== Arabidopsis thaliana Eukaryotic translation initiation factor 2A (At1g73180) ==

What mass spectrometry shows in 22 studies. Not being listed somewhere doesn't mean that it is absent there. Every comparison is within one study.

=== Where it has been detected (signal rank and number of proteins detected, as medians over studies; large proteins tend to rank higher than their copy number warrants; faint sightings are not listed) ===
* mature pollen — rank 1600 of 3700 (1 study)
* seed — rank 2500 of 7800 (1 study)
* whole plant — rank 2200 of 4900 (3 studies, 1800 to 6800)
* shoot — rank 2400 of 5000 (2 studies, 1500 to 3300)
* leaf epidermis — rank 2100 of 3700 (1 study)
* leaf epidermis (Arabidopsis thaliana with Fusarium graminearum) — rank 2100 of 3600 (1 study)
* leaf — rank 2400 of 4300 (1 study)
* root — rank 3000 of 7100 (4 studies, 1600 to 4800)
* seedling — rank 2700 of 4700 (7 studies, 1600 to 3600)

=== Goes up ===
* cold acclimation vs non-acclimated [apoplastic cell wall-associated proteins extracted with CaCl2 from rosettes of Arabidopsis thaliana accession Col-0]: 4x (n=4)

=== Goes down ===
* pNHP1 line vs wild type [leaves of 28-day-old Arabidopsis thaliana plants]: 2.8x (n=3)
* carbon starvation vs control with carbon [Arabidopsis thaliana Col-0 plants]: 2x (n=4)
* nitrogen starvation vs control with nitrogen, in atg5 knockout [Arabidopsis thaliana plants]: 1.6x (n=4)
* carbon starvation vs control with carbon, in atg7 knockout [Arabidopsis thaliana plants]: 1.6x (n=4)
* nitrogen starvation vs control with nitrogen, in atg7 knockout [Arabidopsis thaliana plants]: 2.2x (n=4); this study has 2 more such comparisons

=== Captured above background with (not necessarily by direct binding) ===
* YFP-RH3 pull-down vs untransformed control, Pst DC3000 hrcC- inoculated [anti-GFP pull-downs from leaves of adult Arabidopsis thaliana plants inoculated with Pseudomonas syringae pv. tomato DC3000 hrcC-]: quantified only in RH3 hrcC- (n=3)
* YFP-RH3 pull-down vs untransformed control, Pst DC3000 (HopZ1a) inoculated [anti-GFP pull-downs from leaves of adult Arabidopsis thaliana plants inoculated with Pseudomonas syringae pv. tomato DC3000 (HopZ1a)]: quantified only in RH3 HopZ1a (n=3)
* BIN2-YFP-TurboID vs YFP-YFP-TurboID proximity labeling [transgenic Arabidopsis thaliana seedlings expressing TurboID fusions, grown 16 days on 14N or 15N medium]: 4.2x (n=2)